Title: Tricarboxylic acid cycle intermediates in urine of Dahl salt-sensitive rats on a low-salt diet

Urine was collected from 13-week-old Dahl salt-sensitive rats, a standard model of salt-sensitive hypertension, and from transgenic littermates on the same background that overexpress fumarase. Fumarase is the TCA cycle enzyme that converts fumarate to malate and has been implicated in salt-induced hypertension in this strain. These animals were kept on a 0.4% NaCl control diet, and the two strains are pooled here. Organic acids of the TCA cycle, plus lactate, were measured by targeted GC-MS.

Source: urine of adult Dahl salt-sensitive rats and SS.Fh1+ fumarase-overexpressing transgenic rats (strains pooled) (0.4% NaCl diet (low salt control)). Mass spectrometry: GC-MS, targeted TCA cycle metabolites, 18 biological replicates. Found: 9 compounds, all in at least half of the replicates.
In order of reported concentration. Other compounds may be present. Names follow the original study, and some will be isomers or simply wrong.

Citric acid; 2-Oxoglutaric acid; Isocitric acid; cis-Aconitic acid; Lactic acid; Succinic acid; Malic acid; Fumaric acid; Oxaloacetic acid.

Citrate is the most abundant of the measured acids, followed by 2-oxoglutarate and isocitrate, which fits citrate's role as a major urinary organic anion handled by the proximal tubule. Oxaloacetate is chemically unstable and decarboxylates readily, so its very low value may partly reflect breakdown during handling rather than true excretion.